# tubb4 Tubulin beta-4 chain, Xenopus laevis

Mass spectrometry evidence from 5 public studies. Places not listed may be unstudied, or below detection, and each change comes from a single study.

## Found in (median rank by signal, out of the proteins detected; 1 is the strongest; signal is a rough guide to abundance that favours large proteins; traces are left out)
animal cap blastomeres [rank 34 of 740 (1 study)]

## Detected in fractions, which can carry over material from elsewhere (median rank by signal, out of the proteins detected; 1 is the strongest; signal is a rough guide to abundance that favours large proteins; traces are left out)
egg extract, chromatin [rank 34 of 460 (1 study)]
egg extract, sucrose gradient fraction [rank 94 of 2000 (1 study)]

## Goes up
Xenopus laevis A6-MCI kidney epithelial cells (inducible Multicilin); dexamethasone (48 h) vs not induced: 2.4× (n=3)
Xenopus laevis A6-MCI kidney epithelial cells (inducible Multicilin); dexamethasone (72 h) vs not induced: 2.9× (n=3)

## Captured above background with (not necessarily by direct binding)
antibody pull-downs from Xenopus laevis egg extract; SCAI-C antibody pull-down vs control IgG: 130× (n=4)